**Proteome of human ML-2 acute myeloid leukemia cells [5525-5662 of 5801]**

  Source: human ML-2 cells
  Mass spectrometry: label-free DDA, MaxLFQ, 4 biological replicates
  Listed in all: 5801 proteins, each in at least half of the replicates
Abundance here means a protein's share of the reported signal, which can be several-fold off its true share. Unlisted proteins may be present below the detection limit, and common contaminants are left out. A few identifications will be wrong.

{"rank": 5525, "gene": "SETD1B", "accession": "Q9UPS6", "description": "Histone-lysine N-methyltransferase SETD1B", "share (ppm)": 3.6}
{"rank": 5526, "gene": "MEA1", "accession": "Q16626", "description": "Male-enhanced antigen 1", "share (ppm)": 3.6}
{"rank": 5527, "gene": "YIPF3", "accession": "Q9GZM5", "description": "Protein YIPF3", "share (ppm)": 3.6}
{"rank": 5528, "gene": "DESI2", "accession": "Q9BSY9", "description": "Deubiquitinase DESI2", "share (ppm)": 3.6}
{"rank": 5529, "gene": "SAC3D1", "accession": "A6NKF1", "description": "SAC3 domain-containing protein 1", "share (ppm)": 3.6}
{"rank": 5530, "gene": "RPP25L", "accession": "Q8N5L8", "description": "Ribonuclease P protein subunit p25-like protein", "share (ppm)": 3.6}
{"rank": 5531, "gene": "PRMT9", "accession": "Q6P2P2", "description": "Protein arginine N-methyltransferase 9", "share (ppm)": 3.6}
{"rank": 5532, "gene": "MED31", "accession": "Q9Y3C7", "description": "Mediator of RNA polymerase II transcription subunit 31", "share (ppm)": 3.5}
{"rank": 5533, "gene": "LRR1", "accession": "Q96L50", "description": "Leucine-rich repeat protein 1", "share (ppm)": 3.5}
{"rank": 5534, "gene": "TIMP1", "accession": "P01033", "description": "Metalloproteinase inhibitor 1", "share (ppm)": 3.5}
{"rank": 5535, "gene": "SLC66A3", "accession": "Q8N755", "description": "Solute carrier family 66 member 3", "share (ppm)": 3.5}
{"rank": 5536, "gene": "MYOF", "accession": "Q9NZM1", "description": "Myoferlin", "share (ppm)": 3.5}
{"rank": 5537, "gene": "CMPK2", "accession": "Q5EBM0", "description": "UMP-CMP kinase 2, mitochondrial", "share (ppm)": 3.5}
{"rank": 5538, "gene": "ORMDL3", "accession": "Q8N138", "description": "ORM1-like protein 3", "share (ppm)": 3.5}
{"rank": 5539, "gene": "ICE2", "accession": "Q659A1", "description": "Little elongation complex subunit 2", "share (ppm)": 3.5}
{"rank": 5540, "gene": "TRMU", "accession": "O75648", "description": "Mitochondrial tRNA-specific 2-thiouridylase 1", "share (ppm)": 3.5}
{"rank": 5541, "gene": "GYPC", "accession": "P04921", "description": "Glycophorin-C", "share (ppm)": 3.5}
{"rank": 5542, "gene": "ZNF579", "accession": "Q8NAF0", "description": "Zinc finger protein 579", "share (ppm)": 3.5}
{"rank": 5543, "gene": "ZNHIT3", "accession": "Q15649", "description": "Zinc finger HIT domain-containing protein 3", "share (ppm)": 3.5}
{"rank": 5544, "gene": "CUEDC2", "accession": "Q9H467", "description": "CUE domain-containing protein 2", "share (ppm)": 3.5}
{"rank": 5545, "gene": "SLC39A3", "accession": "Q9BRY0", "description": "Zinc transporter ZIP3", "share (ppm)": 3.5}
{"rank": 5546, "gene": "TIMM10B", "accession": "Q9Y5J6", "description": "Mitochondrial import inner membrane translocase subunit Tim10 B", "share (ppm)": 3.4}
{"rank": 5547, "gene": "TUT4", "accession": "Q5TAX3", "description": "Terminal uridylyltransferase 4", "share (ppm)": 3.4}
{"rank": 5548, "gene": "RNPC3", "accession": "Q96LT9", "description": "RNA-binding region-containing protein 3", "share (ppm)": 3.4}
{"rank": 5549, "gene": "SFMBT2", "accession": "Q5VUG0", "description": "Scm-like with four MBT domains protein 2", "share (ppm)": 3.4}
{"rank": 5550, "gene": "ASB6", "accession": "Q9NWX5", "description": "Ankyrin repeat and SOCS box protein 6", "share (ppm)": 3.4}
{"rank": 5551, "gene": "TMEM120A", "accession": "Q9BXJ8", "description": "Transmembrane protein 120A", "share (ppm)": 3.4}
{"rank": 5552, "gene": "MAN1A2", "accession": "O60476", "description": "Mannosyl-oligosaccharide 1,2-alpha-mannosidase IB", "share (ppm)": 3.4}
{"rank": 5553, "gene": "ARHGEF11", "accession": "O15085", "description": "Rho guanine nucleotide exchange factor 11", "share (ppm)": 3.4}
{"rank": 5554, "gene": "TAF5L", "accession": "O75529", "description": "TAF5-like RNA polymerase II p300/CBP-associated factor-associated factor 65 kDa subunit 5L", "share (ppm)": 3.4}
{"rank": 5555, "gene": "TMEM9B", "accession": "Q9NQ34", "description": "Transmembrane protein 9B", "share (ppm)": 3.4}
{"rank": 5556, "gene": "AKAP10", "accession": "O43572", "description": "A-kinase anchor protein 10, mitochondrial", "share (ppm)": 3.4}
{"rank": 5557, "gene": "CLN3", "accession": "Q13286", "description": "Battenin", "share (ppm)": 3.4}
{"rank": 5558, "gene": "CLIP2", "accession": "Q9UDT6", "description": "CAP-Gly domain-containing linker protein 2", "share (ppm)": 3.4}
{"rank": 5559, "gene": "ECE1", "accession": "P42892", "description": "Endothelin-converting enzyme 1", "share (ppm)": 3.4}
{"rank": 5560, "gene": "GATAD1", "accession": "Q8WUU5", "description": "GATA zinc finger domain-containing protein 1", "share (ppm)": 3.4}
{"rank": 5561, "gene": "CHTF8", "accession": "P0CG13", "description": "Chromosome transmission fidelity protein 8 homolog", "share (ppm)": 3.4}
{"rank": 5562, "gene": "B4GALT1", "accession": "P15291", "description": "Beta-1,4-galactosyltransferase 1", "share (ppm)": 3.3}
{"rank": 5563, "gene": "COPRS", "accession": "Q9NQ92", "description": "Coordinator of PRMT5 and differentiation stimulator", "share (ppm)": 3.3}
{"rank": 5564, "gene": "LIN54", "accession": "Q6MZP7", "description": "Protein lin-54 homolog", "share (ppm)": 3.3}
{"rank": 5565, "gene": "TSEN2", "accession": "Q8NCE0", "description": "tRNA-splicing endonuclease subunit Sen2", "share (ppm)": 3.3}
{"rank": 5566, "gene": "ATXN7L3B", "accession": "Q96GX2", "description": "Ataxin-7-like protein 3B", "share (ppm)": 3.3}
{"rank": 5567, "gene": "NAB2", "accession": "Q15742", "description": "NGFI-A-binding protein 2", "share (ppm)": 3.3}
{"rank": 5568, "gene": "TAF1", "accession": "P21675", "description": "Transcription initiation factor TFIID subunit 1", "share (ppm)": 3.3}
{"rank": 5569, "gene": "DTNA", "accession": "Q9Y4J8", "description": "Dystrobrevin alpha", "share (ppm)": 3.3}
{"rank": 5570, "gene": "ITFG1", "accession": "Q8TB96", "description": "T-cell immunomodulatory protein", "share (ppm)": 3.2}
{"rank": 5571, "gene": "GPR89B/GPR89A", "accession": "P0CG08", "description": "Golgi pH regulator B", "share (ppm)": 3.2}
{"rank": 5572, "gene": "PRKD3", "accession": "O94806", "description": "Serine/threonine-protein kinase D3", "share (ppm)": 3.2}
{"rank": 5573, "gene": "TENT2", "accession": "Q6PIY7", "description": "Poly(A) RNA polymerase GLD2", "share (ppm)": 3.2}
{"rank": 5574, "gene": "AGO3", "accession": "Q9H9G7", "description": "Protein argonaute-3", "share (ppm)": 3.2}
{"rank": 5575, "gene": "USP1", "accession": "O94782", "description": "Ubiquitin carboxyl-terminal hydrolase 1", "share (ppm)": 3.2}
{"rank": 5576, "gene": "BAK1", "accession": "Q16611", "description": "Bcl-2 homologous antagonist/killer", "share (ppm)": 3.2}
{"rank": 5577, "gene": "AFF1", "accession": "P51825", "description": "AF4/FMR2 family member 1", "share (ppm)": 3.2}
{"rank": 5578, "gene": "ACTMAP", "accession": "Q5BKX5", "description": "Actin maturation protease", "share (ppm)": 3.2}
{"rank": 5579, "gene": "KCTD18", "accession": "Q6PI47", "description": "BTB/POZ domain-containing protein KCTD18", "share (ppm)": 3.2}
{"rank": 5580, "gene": "LST1", "accession": "O00453", "description": "Leukocyte-specific transcript 1 protein", "share (ppm)": 3.2}
{"rank": 5581, "gene": "RFTN1", "accession": "Q14699", "description": "Raftlin", "share (ppm)": 3.2}
{"rank": 5582, "gene": "NFIX", "accession": "Q14938", "description": "Nuclear factor 1 X-type", "share (ppm)": 3.2}
{"rank": 5583, "gene": "RAI1", "accession": "Q7Z5J4", "description": "Retinoic acid-induced protein 1", "share (ppm)": 3.1}
{"rank": 5584, "gene": "PHF21A", "accession": "Q96BD5", "description": "PHD finger protein 21A", "share (ppm)": 3.1}
{"rank": 5585, "gene": "SPTB", "accession": "P11277", "description": "Spectrin beta chain, erythrocytic", "share (ppm)": 3.1}
{"rank": 5586, "gene": "GCSH", "accession": "P23434", "description": "Glycine cleavage system H protein, mitochondrial", "share (ppm)": 3.1}
{"rank": 5587, "gene": "WDCP", "accession": "Q9H6R7", "description": "WD repeat and coiled-coil-containing protein", "share (ppm)": 3.1}
{"rank": 5588, "gene": "ABRAXAS1", "accession": "Q6UWZ7", "description": "BRCA1-A complex subunit Abraxas 1", "share (ppm)": 3.1}
{"rank": 5589, "gene": "C15orf61", "accession": "A6NNL5", "description": "Uncharacterized protein C15orf61", "share (ppm)": 3.1}
{"rank": 5590, "gene": "C6orf47", "accession": "O95873", "description": "Uncharacterized protein C6orf47", "share (ppm)": 3.1}
{"rank": 5591, "gene": "R3HCC1", "accession": "Q9Y3T6", "description": "R3H and coiled-coil domain-containing protein 1", "share (ppm)": 3.1}
{"rank": 5592, "gene": "ICMT", "accession": "O60725", "description": "Protein-S-isoprenylcysteine O-methyltransferase", "share (ppm)": 3}
{"rank": 5593, "gene": "TNFRSF10B", "accession": "O14763", "description": "Tumor necrosis factor receptor superfamily member 10B", "share (ppm)": 3}
{"rank": 5594, "gene": "DHX57", "accession": "Q6P158", "description": "Putative ATP-dependent RNA helicase DHX57", "share (ppm)": 3}
{"rank": 5595, "gene": "LRRC8A", "accession": "Q8IWT6", "description": "Volume-regulated anion channel subunit LRRC8A", "share (ppm)": 3}
{"rank": 5596, "gene": "RRAS", "accession": "P10301", "description": "Ras-related protein R-Ras", "share (ppm)": 3}
{"rank": 5597, "gene": "GBP4", "accession": "Q96PP9", "description": "Guanylate-binding protein 4", "share (ppm)": 3}
{"rank": 5598, "gene": "MRGBP", "accession": "Q9NV56", "description": "MRG/MORF4L-binding protein", "share (ppm)": 3}
{"rank": 5599, "gene": "PITPNM1", "accession": "O00562", "description": "Membrane-associated phosphatidylinositol transfer protein 1", "share (ppm)": 3}
{"rank": 5600, "gene": "RABGGTB", "accession": "P53611", "description": "Geranylgeranyl transferase type-2 subunit beta", "share (ppm)": 3}
{"rank": 5601, "gene": "ZCCHC7", "accession": "Q8N3Z6", "description": "Zinc finger CCHC domain-containing protein 7", "share (ppm)": 3}
{"rank": 5602, "gene": "CDK5RAP1", "accession": "Q96SZ6", "description": "Mitochondrial tRNA methylthiotransferase CDK5RAP1", "share (ppm)": 3}
{"rank": 5603, "gene": "OPLAH", "accession": "O14841", "description": "5-oxoprolinase", "share (ppm)": 3}
{"rank": 5604, "gene": "SPICE1", "accession": "Q8N0Z3", "description": "Spindle and centriole-associated protein 1", "share (ppm)": 2.9}
{"rank": 5605, "gene": "PIAS4", "accession": "Q8N2W9", "description": "E3 SUMO-protein ligase PIAS4", "share (ppm)": 2.9}
{"rank": 5606, "gene": "FBXL6", "accession": "Q8N531", "description": "F-box/LRR-repeat protein 6", "share (ppm)": 2.9}
{"rank": 5607, "gene": "INPP5K", "accession": "Q9BT40", "description": "Inositol polyphosphate 5-phosphatase K", "share (ppm)": 2.9}
{"rank": 5608, "gene": "ZNF800", "accession": "Q2TB10", "description": "Zinc finger protein 800", "share (ppm)": 2.9}
{"rank": 5609, "gene": "OBSL1", "accession": "O75147", "description": "Obscurin-like protein 1", "share (ppm)": 2.9}
{"rank": 5610, "gene": "SLC26A6", "accession": "Q9BXS9", "description": "Solute carrier family 26 member 6", "share (ppm)": 2.9}
{"rank": 5611, "gene": "PI4K2B", "accession": "Q8TCG2", "description": "Phosphatidylinositol 4-kinase type 2-beta", "share (ppm)": 2.9}
{"rank": 5612, "gene": "ACAD8", "accession": "Q9UKU7", "description": "Isobutyryl-CoA dehydrogenase, mitochondrial", "share (ppm)": 2.9}
{"rank": 5613, "gene": "KRT8", "accession": "P05787", "description": "Keratin, type II cytoskeletal 8", "share (ppm)": 2.9}
{"rank": 5614, "gene": "RMI2", "accession": "Q96E14", "description": "RecQ-mediated genome instability protein 2", "share (ppm)": 2.9}
{"rank": 5615, "gene": "CDCA7", "accession": "Q9BWT1", "description": "Cell division cycle-associated protein 7", "share (ppm)": 2.9}
{"rank": 5616, "gene": "SLC25A35", "accession": "Q3KQZ1", "description": "Solute carrier family 25 member 35", "share (ppm)": 2.9}
{"rank": 5617, "gene": "APP", "accession": "P05067", "description": "Amyloid-beta precursor protein", "share (ppm)": 2.9}
{"rank": 5618, "gene": "PARS2", "accession": "Q7L3T8", "description": "Probable proline--tRNA ligase, mitochondrial", "share (ppm)": 2.9}
{"rank": 5619, "gene": "LCMT2", "accession": "O60294", "description": "tRNA wybutosine-synthesizing protein 4", "share (ppm)": 2.9}
{"rank": 5620, "gene": "CDS2", "accession": "O95674", "description": "Phosphatidate cytidylyltransferase 2", "share (ppm)": 2.8}
{"rank": 5621, "gene": "BBX", "accession": "Q8WY36", "description": "HMG box transcription factor BBX", "share (ppm)": 2.8}
{"rank": 5622, "gene": "PLEKHF1", "accession": "Q96S99", "description": "Pleckstrin homology domain-containing family F member 1", "share (ppm)": 2.8}
{"rank": 5623, "gene": "HEMK2", "accession": "Q9Y5N5", "description": "Methyltransferase HEMK2", "share (ppm)": 2.8}
{"rank": 5624, "gene": "METTL21A", "accession": "Q8WXB1", "description": "Protein N-lysine methyltransferase METTL21A", "share (ppm)": 2.8}
{"rank": 5625, "gene": "FBXO3", "accession": "Q9UK99", "description": "F-box only protein 3", "share (ppm)": 2.8}
{"rank": 5626, "gene": "CDH13", "accession": "P55290", "description": "Cadherin-13", "share (ppm)": 2.8}
{"rank": 5627, "gene": "PACSIN3", "accession": "Q9UKS6", "description": "Protein kinase C and casein kinase substrate in neurons protein 3", "share (ppm)": 2.8}
{"rank": 5628, "gene": "BCL7B", "accession": "Q9BQE9", "description": "B-cell CLL/lymphoma 7 protein family member B", "share (ppm)": 2.8}
{"rank": 5629, "gene": "ANKLE1", "accession": "Q8NAG6", "description": "Ankyrin repeat and LEM domain-containing protein 1", "share (ppm)": 2.8}
{"rank": 5630, "gene": "PDK3", "accession": "Q15120", "description": "[Pyruvate dehydrogenase (acetyl-transferring)] kinase isozyme 3, mitochondrial", "share (ppm)": 2.8}
{"rank": 5631, "gene": "RMDN2", "accession": "Q96LZ7", "description": "Regulator of microtubule dynamics protein 2", "share (ppm)": 2.8}
{"rank": 5632, "gene": "DPCD", "accession": "Q9BVM2", "description": "Protein DPCD", "share (ppm)": 2.7}
{"rank": 5633, "gene": "ZYG11B", "accession": "Q9C0D3", "description": "Protein zyg-11 homolog B", "share (ppm)": 2.7}
{"rank": 5634, "gene": "NF1", "accession": "P21359", "description": "Neurofibromin", "share (ppm)": 2.7}
{"rank": 5635, "gene": "CCDC32", "accession": "Q9BV29", "description": "Coiled-coil domain-containing protein 32", "share (ppm)": 2.7}
{"rank": 5636, "gene": "RBM23", "accession": "Q86U06", "description": "Probable RNA-binding protein 23", "share (ppm)": 2.7}
{"rank": 5637, "gene": "TPRN", "accession": "Q4KMQ1", "description": "Taperin", "share (ppm)": 2.7}
{"rank": 5638, "gene": "SIPA1L1", "accession": "O43166", "description": "Signal-induced proliferation-associated 1-like protein 1", "share (ppm)": 2.7}
{"rank": 5639, "gene": "ZNF593", "accession": "O00488", "description": "Zinc finger protein 593", "share (ppm)": 2.6}
{"rank": 5640, "gene": "TBXAS1", "accession": "P24557", "description": "Thromboxane-A synthase", "share (ppm)": 2.6}
{"rank": 5641, "gene": "FAR2", "accession": "Q96K12", "description": "Fatty acyl-CoA reductase 2", "share (ppm)": 2.6}
{"rank": 5642, "gene": "SLC5A6", "accession": "Q9Y289", "description": "Sodium-dependent multivitamin transporter", "share (ppm)": 2.6}
{"rank": 5643, "gene": "ZNF217", "accession": "O75362", "description": "Zinc finger protein 217", "share (ppm)": 2.6}
{"rank": 5644, "gene": "IP6K1", "accession": "Q92551", "description": "Inositol hexakisphosphate kinase 1", "share (ppm)": 2.6}
{"rank": 5645, "gene": "KMT2B", "accession": "Q9UMN6", "description": "Histone-lysine N-methyltransferase 2B", "share (ppm)": 2.6}
{"rank": 5646, "gene": "TAOK2", "accession": "Q9UL54", "description": "Serine/threonine-protein kinase TAO2", "share (ppm)": 2.6}
{"rank": 5647, "gene": "RASSF4", "accession": "Q9H2L5", "description": "Ras association domain-containing protein 4", "share (ppm)": 2.6}
{"rank": 5648, "gene": "MFN1", "accession": "Q8IWA4", "description": "Mitofusin-1", "share (ppm)": 2.6}
{"rank": 5649, "gene": "UBE2F", "accession": "Q969M7", "description": "NEDD8-conjugating enzyme UBE2F", "share (ppm)": 2.6}
{"rank": 5650, "gene": "PRAG1", "accession": "Q86YV5", "description": "Inactive tyrosine-protein kinase PRAG1", "share (ppm)": 2.6}
{"rank": 5651, "gene": "CRTC2", "accession": "Q53ET0", "description": "CREB-regulated transcription coactivator 2", "share (ppm)": 2.6}
{"rank": 5652, "gene": "AHCYL2", "accession": "Q96HN2", "description": "Adenosylhomocysteinase 3", "share (ppm)": 2.5}
{"rank": 5653, "gene": "PUSL1", "accession": "Q8N0Z8", "description": "tRNA pseudouridine synthase-like 1", "share (ppm)": 2.5}
{"rank": 5654, "gene": "WDR47", "accession": "O94967", "description": "WD repeat-containing protein 47", "share (ppm)": 2.5}
{"rank": 5655, "gene": "RAD17", "accession": "O75943", "description": "Cell cycle checkpoint protein RAD17", "share (ppm)": 2.5}
{"rank": 5656, "gene": "SMG5", "accession": "Q9UPR3", "description": "Nonsense-mediated mRNA decay factor SMG5", "share (ppm)": 2.5}
{"rank": 5657, "gene": "BAZ2B", "accession": "Q9UIF8", "description": "Bromodomain adjacent to zinc finger domain protein 2B", "share (ppm)": 2.5}
{"rank": 5658, "gene": "C9JYP6", "accession": "C9JYP6", "description": "", "share (ppm)": 2.5}
{"rank": 5659, "gene": "GFER", "accession": "P55789", "description": "FAD-linked sulfhydryl oxidase ALR", "share (ppm)": 2.5}
{"rank": 5660, "gene": "TMEM87B", "accession": "Q96K49", "description": "Transmembrane protein 87B", "share (ppm)": 2.4}
{"rank": 5661, "gene": "EAPP", "accession": "Q56P03", "description": "E2F-associated phosphoprotein", "share (ppm)": 2.4}
{"rank": 5662, "gene": "LDAH", "accession": "Q9H6V9", "description": "Lipid droplet-associated hydrolase", "share (ppm)": 2.4}